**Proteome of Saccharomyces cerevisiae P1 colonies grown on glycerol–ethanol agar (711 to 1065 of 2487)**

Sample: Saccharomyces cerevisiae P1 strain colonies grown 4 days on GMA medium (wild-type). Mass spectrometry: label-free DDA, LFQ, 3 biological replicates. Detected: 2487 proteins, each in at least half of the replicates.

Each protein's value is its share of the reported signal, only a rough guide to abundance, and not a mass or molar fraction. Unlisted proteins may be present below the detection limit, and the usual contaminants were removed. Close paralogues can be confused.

RPS23B/RPS23A (Small ribosomal subunit protein uS12B): 140 ppm; FAA1 (Long-chain-fatty-acid--CoA ligase 1): 140 ppm; GFA1 (Glutamine--fructose-6-phosphate aminotransferase [isomerizing]): 140 ppm; BNA5 (Kynureninase): 140 ppm; YAT2 (Carnitine O-acetyltransferase YAT2): 140 ppm; AIM45 (Probable electron transfer flavoprotein subunit alpha, mitochondrial): 140 ppm; RPT3 (26S proteasome regulatory subunit 6B homolog): 140 ppm; PRE7 (Proteasome subunit beta type-6): 140 ppm; SLA2 (Protein SLA2): 140 ppm; SSD1 (Protein SSD1): 140 ppm; AIM2 (Protein AIM2): 140 ppm; YNL195C (Uncharacterized protein YNL195C): 140 ppm; MGR1 (Mitochondrial inner membrane i-AAA protease supercomplex subunit MGR1): 140 ppm; ABP140 (tRNA(Thr) (cytosine(32)-N(3))-methyltransferase): 140 ppm; ATP20 (ATP synthase subunit g, mitochondrial): 140 ppm; PHO88 (SRP-independent targeting protein 3): 140 ppm; SEC26 (Coatomer subunit beta): 140 ppm; ADE2 (Phosphoribosylaminoimidazole carboxylase): 140 ppm; REB1 (DNA-binding protein REB1): 140 ppm; YPT31 (GTP-binding protein YPT31/YPT8): 140 ppm; SUI2 (Eukaryotic translation initiation factor 2 subunit alpha): 140 ppm; HMO1 (High mobility group protein 1): 130 ppm; YJL068C (S-formylglutathione hydrolase): 130 ppm; RPL43B/RPL43A (Large ribosomal subunit protein eL43B): 130 ppm.
RPL39 (Large ribosomal subunit protein eL39): 130 ppm; SSS1 (Protein transport protein SSS1): 130 ppm; CCT3 (T-complex protein 1 subunit gamma): 130 ppm; CCW14 (Covalently-linked cell wall protein 14): 130 ppm; SNF7 (Vacuolar-sorting protein SNF7): 130 ppm; YLR361C-A (Uncharacterized protein YLR361C-A): 130 ppm; SCW11 (Probable family 17 glucosidase SCW11): 130 ppm; CBF5 (H/ACA ribonucleoprotein complex subunit CBF5): 130 ppm; SDH3 (Succinate dehydrogenase [ubiquinone] cytochrome b subunit, mitochondrial): 130 ppm; FAA2 (Long-chain-fatty-acid--CoA ligase 2): 130 ppm; SPF1 (Endoplasmic reticulum transmembrane helix translocase): 130 ppm; RLI1 (Translation initiation factor RLI1): 130 ppm; PPH21 (Serine/threonine-protein phosphatase PP2A-1 catalytic subunit): 130 ppm; CRN1 (Coronin-like protein): 130 ppm; SEM1 (26S proteasome complex subunit SEM1): 130 ppm; HFD1 (Fatty aldehyde dehydrogenase HFD1): 130 ppm; YMR074C (Uncharacterized protein YMR074C): 130 ppm; RPT1 (26S proteasome regulatory subunit 7 homolog): 130 ppm; FES1 (Hsp70 nucleotide exchange factor FES1): 130 ppm; PTC2 (Protein phosphatase 2C homolog 2): 130 ppm; RPO21 (DNA-directed RNA polymerase II subunit RPB1): 130 ppm; YPT7 (Ypt/Rab-type GTPase YPT7): 120 ppm; SPO24 (Sporulation protein 24): 120 ppm; CAT2 (Carnitine O-acetyltransferase, mitochondrial): 120 ppm.
SAC1 (Phosphatidylinositol-3-phosphatase SAC1): 120 ppm; CIT2 (Citrate synthase, peroxisomal): 120 ppm; TIF35 (Eukaryotic translation initiation factor 3 subunit G): 120 ppm; GLO1 (Glyoxalase I): 120 ppm; YMR090W (UPF0659 protein YMR090W): 120 ppm; FCY1 (Cytosine deaminase): 120 ppm; FUN12 (Eukaryotic translation initiation factor 5B): 120 ppm; TWF1 (Twinfilin-1): 120 ppm; RPN7 (26S proteasome regulatory subunit RPN7): 120 ppm; LAP2 (Leucine aminopeptidase 2): 120 ppm; RDL2 (Thiosulfate sulfurtransferase RDL2, mitochondrial): 120 ppm; CTR1 (Copper transport protein CTR1): 120 ppm; EMP47 (Protein EMP47): 120 ppm; CWP1 (Cell wall protein CWP1): 120 ppm; UIP4 (ULP1-interacting protein 4): 120 ppm; AIM21 (Altered inheritance of mitochondria protein 21): 120 ppm; PFK26 (6-phosphofructo-2-kinase 1): 120 ppm, found in 2 of 3; RPA190 (DNA-directed RNA polymerase I subunit RPA190): 120 ppm; PMT2 (Dolichyl-phosphate-mannose--protein mannosyltransferase 2): 120 ppm; ARC35 (Actin-related protein 2/3 complex subunit 2): 120 ppm; HEM1 (5-aminolevulinate synthase, mitochondrial): 120 ppm; SNC1 (Synaptobrevin homolog 1): 120 ppm; ZTA1 (Probable quinone oxidoreductase): 120 ppm; SRO9 (RNA-binding protein SRO9): 120 ppm.
ODC1 (Mitochondrial 2-oxodicarboxylate carrier 1): 120 ppm; GAR1 (H/ACA ribonucleoprotein complex subunit GAR1): 120 ppm; GCS1 (ADP-ribosylation factor GTPase-activating protein GCS1): 120 ppm; YPT52 (GTP-binding protein YPT52): 120 ppm; PRE10 (Probable proteasome subunit alpha type-7): 120 ppm; MRPL13 (Large ribosomal subunit protein mL50): 120 ppm; URA5 (Orotate phosphoribosyltransferase 1): 120 ppm; FMP45 (SUR7 family protein FMP45): 110 ppm; PIM1 (Lon protease homolog, mitochondrial): 110 ppm; APE4 (Aspartyl aminopeptidase 4): 110 ppm; ATX1 (Copper chaperone ATX1): 110 ppm; NCL1 (Multisite-specific tRNA:(cytosine-C(5))-methyltransferase): 110 ppm; SEC27 (Coatomer subunit beta'): 110 ppm; GRX3 (Monothiol glutaredoxin-3): 110 ppm; MDJ1 (DnaJ homolog 1, mitochondrial): 110 ppm; SNZ1 (Pyridoxal 5'-phosphate synthase subunit SNZ1): 110 ppm; KAP95 (Importin subunit beta-1): 110 ppm; RPT4 (26S proteasome subunit RPT4): 110 ppm; RPT2 (26S proteasome regulatory subunit 4 homolog): 110 ppm; HEM3 (Porphobilinogen deaminase): 110 ppm; YBR056W (Uncharacterized glycosyl hydrolase YBR056W): 110 ppm; PRE9 (Proteasome subunit alpha type-3): 110 ppm; CDC12 (Cell division control protein 12): 110 ppm; PST1 (Cell wall mannoprotein PST1): 110 ppm.
RPO26 (DNA-directed RNA polymerases I, II, and III subunit RPABC2): 110 ppm; SYP1 (Suppressor of yeast profilin deletion): 110 ppm; MCK1 (Protein kinase MCK1): 110 ppm; FOX2 (Peroxisomal hydratase-dehydrogenase-epimerase): 110 ppm; SWI6 (Regulatory protein SWI6): 110 ppm; CAP2 (F-actin-capping protein subunit beta): 110 ppm; GSF2 (Glucose-signaling factor 2): 110 ppm; KEL1 (Kelch repeat-containing protein 1): 110 ppm; PUB1 (Nuclear and cytoplasmic polyadenylated RNA-binding protein PUB1): 110 ppm; QCR8 (Cytochrome b-c1 complex subunit 8, mitochondrial): 110 ppm; CMK1 (Calcium/calmodulin-dependent protein kinase I): 110 ppm; YML079W (Uncharacterized protein YML079W): 110 ppm; GBP2 (Serine/arginine (SR)-type shuttling mRNA binding protein GBP2): 110 ppm; MAE1 (NAD-dependent malic enzyme, mitochondrial): 110 ppm; PAI3 (Protease A inhibitor 3): 110 ppm; SFC1 (Succinate/fumarate mitochondrial transporter): 110 ppm; PRE8 (Proteasome subunit alpha type-2): 110 ppm; QRI1 (UDP-N-acetylglucosamine pyrophosphorylase): 110 ppm; YBR053C (Uncharacterized protein YBR053C): 110 ppm; NHP6B (Non-histone chromosomal protein 6B): 110 ppm; CCT8 (T-complex protein 1 subunit theta): 110 ppm; CAP1 (F-actin-capping protein subunit alpha): 110 ppm; RPB10 (DNA-directed RNA polymerases I, II, and III subunit RPABC5): 100 ppm; AAC1 (ADP,ATP carrier protein 1): 100 ppm.
VAC8 (Vacuolar protein 8): 100 ppm; HOG1 (Mitogen-activated protein kinase HOG1): 100 ppm; MBR1 (Mitochondrial biogenesis regulation protein 1): 100 ppm; ILV1 (Threonine dehydratase, mitochondrial): 100 ppm; MAP1 (Methionine aminopeptidase 1): 100 ppm; SDS22 (Protein phosphatase 1 regulatory subunit SDS22): 100 ppm; TIM50 (Mitochondrial import inner membrane translocase subunit TIM50): 100 ppm; RDI1 (Rho GDP-dissociation inhibitor): 100 ppm; NOP1 (rRNA 2'-O-methyltransferase fibrillarin): 100 ppm; RPL8A (Large ribosomal subunit protein eL8A): 100 ppm; RPN11 (Ubiquitin carboxyl-terminal hydrolase RPN11): 100 ppm; RVB1 (RuvB-like protein 1): 100 ppm; URA4 (Dihydroorotase): 100 ppm; THI6 (Thiamine biosynthetic bifunctional enzyme): 100 ppm; NEW1 ([NU+] prion formation protein 1): 100 ppm; RPB4 (DNA-directed RNA polymerase II subunit RPB4): 100 ppm; PHB2 (Prohibitin-2): 100 ppm; SEC24 (Protein transport protein SEC24): 100 ppm; NCB2 (Negative cofactor 2 complex subunit beta): 100 ppm; RIB4 (6,7-dimethyl-8-ribityllumazine synthase): 100 ppm; NCE102 (Non-classical export protein 2): 100 ppm; CPR2 (Peptidyl-prolyl cis-trans isomerase B): 100 ppm; COX19 (Cytochrome c oxidase assembly protein COX19): 100 ppm; MCA1 (Metacaspase-1): 99 ppm.
TRM112 (Multifunctional methyltransferase subunit TRM112): 99 ppm; AHA1 (Hsp90 co-chaperone AHA1): 98 ppm; ARB1 (ABC transporter ATP-binding protein ARB1): 98 ppm; PRE3 (Proteasome subunit beta type-1): 98 ppm; ERG27 (3-keto-steroid reductase ERG27): 98 ppm; YJL055W (LOG family protein YJL055W): 97 ppm; CDC3 (Cell division control protein 3): 97 ppm; MLP1 (Protein MLP1): 97 ppm; ARO2 (Chorismate synthase ARO2): 96 ppm; NNR1 (NAD(P)H-hydrate epimerase): 96 ppm; PIN3 ([PSI+] inducibility protein 3): 96 ppm; SEC18 (Vesicular-fusion protein SEC18): 96 ppm; PRE4 (Proteasome subunit beta type-7): 95 ppm; EAP1 (Protein EAP1): 95 ppm; YKL069W (Free methionine-R-sulfoxide reductase): 95 ppm; ATG27 (Autophagy-related protein 27): 95 ppm; RPN3 (26S proteasome regulatory subunit RPN3): 95 ppm; YJR096W (Uncharacterized oxidoreductase YJR096W): 95 ppm; YGR250C (Uncharacterized RNA-binding protein YGR250C): 95 ppm; YKT6 (Synaptobrevin homolog YKT6): 94 ppm; REG1 (Resistance to glucose repression protein 1): 94 ppm; PLB1 (Lysophospholipase 1): 94 ppm; COQ5 (2-methoxy-6-polyprenyl-1,4-benzoquinol methylase, mitochondrial): 93 ppm; PYC2 (Pyruvate carboxylase 2): 93 ppm.
LEO1 (RNA polymerase-associated protein LEO1): 93 ppm; RPN9 (26S proteasome regulatory subunit RPN9): 93 ppm; PMT1 (Dolichyl-phosphate-mannose--protein mannosyltransferase 1): 93 ppm; RAP1 (DNA-binding protein RAP1): 93 ppm; CKS1 (Cyclin-dependent kinases regulatory subunit): 93 ppm; KRE2 (Glycolipid 2-alpha-mannosyltransferase): 92 ppm; NIF3 (NGG1-interacting factor 3): 92 ppm; YHR097C (Uncharacterized protein YHR097C): 92 ppm; RRS1 (Regulator of ribosome biosynthesis): 91 ppm; SPT16 (FACT complex subunit SPT16): 91 ppm; LSB3 (LAS seventeen-binding protein 3): 91 ppm; YER156C (MYG1 protein YER156C): 91 ppm; TUM1 (Thiosulfate sulfurtransferase TUM1): 91 ppm; HTL1 (High temperature lethal protein 1): 90 ppm; NAS6 (Probable 26S proteasome regulatory subunit p28): 90 ppm; MDM35 (Mitochondrial distribution and morphology protein 35): 90 ppm; ARC18 (Actin-related protein 2/3 complex subunit 3): 90 ppm; UBC13 (Ubiquitin-conjugating enzyme E2 13): 90 ppm; HIS7 (Imidazole glycerol phosphate synthase hisHF): 90 ppm; HAM1 (Inosine triphosphate pyrophosphatase): 90 ppm; ECM19 (Protein ECM19): 90 ppm; GPP1 (Glycerol-1-phosphate phosphohydrolase 1): 89 ppm; MXR2 (Peptide methionine sulfoxide reductase 2): 89 ppm; BDH1 ((R,R)-butanediol dehydrogenase): 89 ppm.
SEC28 (Coatomer subunit epsilon): 89 ppm; YML131W (Uncharacterized membrane protein YML131W): 88 ppm; TIM23 (Mitochondrial import inner membrane translocase subunit TIM23): 88 ppm; GND2 (6-phosphogluconate dehydrogenase, decarboxylating 2): 88 ppm; MOG1 (Nuclear import protein MOG1): 87 ppm; HUB1 (Ubiquitin-like modifier HUB1): 87 ppm; SPA2 (Protein SPA2): 87 ppm; TOM20 (Mitochondrial import receptor subunit TOM20): 87 ppm; PEP1 (Vacuolar protein sorting/targeting protein VPS10): 86 ppm; PMA2 (Plasma membrane ATPase 2): 86 ppm; OSH7 (Oxysterol-binding protein homolog 7): 86 ppm; ERG9 (Squalene synthase ERG9): 85 ppm; FET3 (Iron transport multicopper oxidase FET3): 85 ppm; NAB2 (Nuclear polyadenylated RNA-binding protein NAB2): 85 ppm; RPN10 (26S proteasome regulatory subunit RPN10): 85 ppm; CHS5 (Chitin biosynthesis protein CHS5): 84 ppm; YAT1 (Putative mitochondrial carnitine O-acetyltransferase): 84 ppm; PRE1 (Proteasome subunit beta type-4): 84 ppm; RVB2 (RuvB-like protein 2): 84 ppm; IRC24 (Benzil reductase ((S)-benzoin forming) IRC24): 84 ppm; SDC1 (COMPASS component SDC1): 84 ppm; SMI1 (Cell wall assembly regulator SMI1): 84 ppm; MDY2 (Ubiquitin-like protein MDY2): 83 ppm; BUG1 (Binder of USO1 and GRH1 protein 1): 83 ppm.
TCP1 (T-complex protein 1 subunit alpha): 82 ppm; YAP1 (AP-1-like transcription factor YAP1): 82 ppm; CMC2 (COX assembly mitochondrial protein 2): 81 ppm; MRPL37 (Large ribosomal subunit protein mL54): 81 ppm; SNC2 (Synaptobrevin homolog 2): 81 ppm, found in 2 of 3; MGM101 (Mitochondrial genome maintenance protein MGM101): 81 ppm; RPN5 (26S proteasome regulatory subunit RPN5): 81 ppm; SPN1 (Transcription factor SPN1): 80 ppm; SOL2 (6-phosphogluconolactonase-like protein 2): 80 ppm; LHP1 (La protein homolog): 80 ppm; ESS1 (Peptidyl-prolyl cis-trans isomerase ESS1): 79 ppm; GLO2 (Hydroxyacylglutathione hydrolase, cytoplasmic isozyme): 79 ppm; TAF14 (Transcription initiation factor TFIID subunit 14): 79 ppm; TCB1 (Tricalbin-1): 79 ppm; RCK2 (Serine/threonine-protein kinase RCK2): 79 ppm; TOH1 (Probable circularly permuted 1,3-beta-glucanase YJL171C): 79 ppm; CMC4 (Cx9C motif-containing protein 4, mitochondrial): 78 ppm; HEM13 (Oxygen-dependent coproporphyrinogen-III oxidase): 78 ppm; PET191 (Mitochondrial protein PET191): 78 ppm; PIN4 (RNA-binding protein PIN4): 78 ppm; SDH4 (Succinate dehydrogenase [ubiquinone] cytochrome b small subunit, mitochondrial): 78 ppm; POT1 (3-ketoacyl-CoA thiolase, peroxisomal): 78 ppm; CCT7 (T-complex protein 1 subunit eta): 78 ppm; CUP1-2/CUP1-1 (Copper metallothionein 1-2): 77 ppm.
ARC40 (Actin-related protein 2/3 complex subunit 1): 77 ppm; XPT1 (Xanthine phosphoribosyltransferase 1): 77 ppm; STE24 (CAAX prenyl protease 1): 76 ppm; TRP2 (Anthranilate synthase component 1): 76 ppm; PBP1 (PAB1-binding protein 1): 76 ppm; CCT5 (T-complex protein 1 subunit epsilon): 76 ppm; SPT6 (Transcription elongation factor SPT6): 76 ppm; TIM44 (Mitochondrial import inner membrane translocase subunit TIM44): 76 ppm; YET3 (Endoplasmic reticulum transmembrane protein 3): 75 ppm; SEC9 (Protein transport protein SEC9): 75 ppm; UBC9 (SUMO-conjugating enzyme UBC9): 75 ppm; MHP1 (MAP-homologous protein 1): 75 ppm; PMR1 (Calcium-transporting ATPase 1): 75 ppm; COX9 (Cytochrome c oxidase subunit 9, mitochondrial): 75 ppm; SIM1 (Probable secreted beta-glucosidase SIM1): 74 ppm; SGN1 (RNA-binding protein SGN1): 74 ppm; HHT1 (Histone H3): 74 ppm, found in 2 of 3; WRS1 (Tryptophan--tRNA ligase, cytoplasmic): 74 ppm; SSH1 (Sec sixty-one protein homolog): 74 ppm; VRP1 (Verprolin): 73 ppm; GIM4 (Prefoldin subunit 2): 73 ppm; RPN6 (26S proteasome regulatory subunit RPN6): 73 ppm; RPA135 (DNA-directed RNA polymerase I subunit RPA135): 73 ppm; YOR020W-A (Uncharacterized protein YOR020W-A): 73 ppm.
EXP1 (ER export of PMA1 protein 1): 73 ppm; RPA34 (DNA-directed RNA polymerase I subunit RPA34): 73 ppm; IGO1 (mRNA stability protein IGO1): 72 ppm; ARC19 (Actin-related protein 2/3 complex subunit 4): 72 ppm; CCT6 (T-complex protein 1 subunit zeta): 72 ppm; SUR7 (Protein SUR7): 72 ppm; GCV2 (Glycine dehydrogenase (decarboxylating), mitochondrial): 72 ppm; IST2 (Increased sodium tolerance protein 2): 72 ppm; FUR1 (Uracil phosphoribosyltransferase): 72 ppm; PLB3 (Lysophospholipase 3): 72 ppm; CRM1 (Exportin-1): 71 ppm; APD1 (Actin patches distal protein 1): 71 ppm; WBP1 (Dolichyl-diphosphooligosaccharide--protein glycosyltransferase subunit WBP1): 71 ppm; CAF20 (Cap-associated protein CAF20): 71 ppm; RSM19 (Small ribosomal subunit protein uS19m): 70 ppm; RPB2 (DNA-directed RNA polymerase II subunit RPB2): 70 ppm; YHM2 (Citrate/oxoglutarate carrier protein): 70 ppm; RHO3 (GTP-binding protein RHO3): 70 ppm; CIR2 (Probable electron transfer flavoprotein-ubiquinone oxidoreductase, mitochondrial): 69 ppm; RPL14A (Large ribosomal subunit protein eL14A): 69 ppm; END3 (Actin cytoskeleton-regulatory complex protein END3): 69 ppm; COX1 (Cytochrome c oxidase subunit 1): 69 ppm; PAT1 (Deadenylation-dependent mRNA-decapping factor PAT1): 69 ppm; ECM15 (UPF0045 protein ECM15): 69 ppm.
SHB17 (Sedoheptulose 1,7-bisphosphatase): 69 ppm; CTS1 (Endochitinase): 69 ppm; NET1 (Nucleolar protein NET1): 68 ppm; RSC8 (Chromatin structure-remodeling complex protein RSC8): 68 ppm; VMA8 (V-type proton ATPase subunit D): 68 ppm; GPT2 (Glycerol-3-phosphate O-acyltransferase 2): 68 ppm; SPT4 (Transcription elongation factor SPT4): 68 ppm; MYO5 (Myosin-5): 68 ppm; PWP1 (Periodic tryptophan protein 1): 68 ppm; YTA12 (Mitochondrial inner membrane m-AAA protease component YTA12): 68 ppm; NOP2 (25S rRNA (cytosine(2870)-C(5))-methyltransferase): 67 ppm; SIN3 (Transcriptional regulatory protein SIN3): 67 ppm; IMH1 (Golgin IMH1): 67 ppm; PUP3 (Proteasome subunit beta type-3): 67 ppm; ADE4 (Amidophosphoribosyltransferase): 67 ppm; QNS1 (Glutamine-dependent NAD(+) synthetase): 67 ppm; FMP52 (Protein FMP52, mitochondrial): 67 ppm; MRPL1 (Large ribosomal subunit protein uL1m): 67 ppm; SAM4 (Homocysteine S-methyltransferase 2): 67 ppm; YER079W (Uncharacterized protein YER079W): 67 ppm; CUE1 (Coupling of ubiquitin conjugation to ER degradation protein 1): 67 ppm; RPA12 (DNA-directed RNA polymerase I subunit RPA12): 67 ppm; CAR1 (Arginase): 66 ppm; NUP159 (Nucleoporin NUP159): 66 ppm.
DBP2 (ATP-dependent RNA helicase DBP2): 66 ppm; RSM24 (Small ribosomal subunit protein mS35): 66 ppm; UBC8 (Ubiquitin-conjugating enzyme E2-24 kDa): 66 ppm; EMP24 (Endosomal protein P24B): 66 ppm; ALD2 (Aldehyde dehydrogenase [NAD(P)+] 1): 65 ppm; KAP120 (Importin beta-like protein KAP120): 65 ppm; NAT1 (N-terminal acetyltransferase A complex subunit NAT1): 65 ppm; MIX17 (Mitochondrial intermembrane space cysteine motif-containing protein MIX17): 65 ppm; DHH1 (ATP-dependent RNA helicase DHH1): 65 ppm; VPS13 (Intermembrane lipid transfer protein VPS13): 64 ppm; ATG33 (Autophagy-related protein 33): 64 ppm; HAA1 (Transcriptional activator HAA1): 64 ppm; MIC26 (MICOS subunit MIC26): 63 ppm; MSC7 (Putative aldehyde dehydrogenase-like protein YHR039C): 63 ppm; CDC10 (Cell division control protein 10): 63 ppm; SNF1 (Carbon catabolite-derepressing protein kinase): 63 ppm; GDH3 (NADP-specific glutamate dehydrogenase 2): 63 ppm; PRS1 (Ribose-phosphate pyrophosphokinase 1): 63 ppm; PRS5 (Ribose-phosphate pyrophosphokinase 5): 63 ppm; SAG1 (Alpha-agglutinin): 63 ppm; RPT6 (26S proteasome regulatory subunit 8 homolog): 62 ppm; SEC7 (ADP-ribosylation factor guanine nucleotide-exchange factor SEC7): 62 ppm; URA6 (Uridylate kinase): 62 ppm; DOA1 (Protein DOA1): 62 ppm.
GGA1 (ADP-ribosylation factor-binding protein GGA1): 62 ppm; PAF1 (RNA polymerase II-associated protein 1): 61 ppm; NIT3 (Omega-amidase NIT3): 61 ppm; NCR1 (NPC intracellular sterol transporter 1-related protein 1): 61 ppm; TMA22 (Translation machinery-associated protein 22): 61 ppm; ADI1 (Acireductone dioxygenase): 61 ppm; ECM4 (Glutathione S-transferase omega-like 2): 61 ppm; GPM2 (Phosphoglycerate mutase 2): 61 ppm; MEF1 (Elongation factor G, mitochondrial): 61 ppm; YDL086W (Putative carboxymethylenebutenolidase): 61 ppm; DAD3 (DASH complex subunit DAD3): 61 ppm; EMP46 (Protein EMP46): 61 ppm; CCT4 (T-complex protein 1 subunit delta): 60 ppm; SFA1 (S-(hydroxymethyl)glutathione dehydrogenase): 60 ppm; YCK2 (Casein kinase I homolog 2): 60 ppm; ERV25 (Endoplasmic reticulum vesicle protein 25): 60 ppm; PTK2 (Serine/threonine-protein kinase PTK2/STK2): 60 ppm; MIC10 (MICOS complex subunit MIC10): 60 ppm; SHS1 (Seventh homolog of septin 1): 60 ppm.